# Dnlz, DNL-type zinc finger in Rattus norvegicus

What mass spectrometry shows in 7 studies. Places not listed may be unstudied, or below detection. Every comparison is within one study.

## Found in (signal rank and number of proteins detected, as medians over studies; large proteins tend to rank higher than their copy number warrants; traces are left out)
heart  no. 2700 of 6400 (3 studies, 2300 to 4400)
atrial cardiomyocytes  no. 2300 of 4400 (1 study)
kidney  no. 3800 of 7600 (2 studies, 3400 to 4200)
left ventricle  no. 3500 of 5400 (1 study)
INS-1E cells  no. 6500 of 10000 (1 study)